ulp-2 Ubiquitin-like protease 2 in Caenorhabditis elegans [Q23238]

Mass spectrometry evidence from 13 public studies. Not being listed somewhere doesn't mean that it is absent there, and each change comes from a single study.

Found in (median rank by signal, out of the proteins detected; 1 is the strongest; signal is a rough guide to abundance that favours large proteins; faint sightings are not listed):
• young adult — rank 2100 of 5200 (2 studies, 1900 to 2300)
• gonad — rank 1600 of 2500 (1 study)
• whole animal — rank 2700 of 5000 (3 studies, 2600 to 3000)
• whole organism — rank 2900 of 5200 (2 studies, 2600 to 3200)
• L4 larva — rank 3500 of 6000 (1 study)
• whole body — rank 3400 of 5300 (4 studies, 2800 to 3800)

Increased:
• added Hsp16.2 vs no added chaperone, in insoluble fraction of lysate from non-synchronized hsp-17 deletion Caenorhabditis elegans heated at 37 °C: 2.7× (n=4)
• added Sip1 vs no added chaperone, in insoluble fraction of lysate from non-synchronized hsp-17 deletion Caenorhabditis elegans heated at 37 °C: 2.2× (n=4)

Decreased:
• added Hsp17 vs no added chaperone, in soluble fraction of lysate from non-synchronized hsp-17 deletion Caenorhabditis elegans heated at 37 °C: 3.1× (n=4)

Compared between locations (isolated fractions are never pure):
• gonad vs intestine, tissue pooled from five worms, in Caenorhabditis elegans: quantified only in gonad, 5 worms (n=4)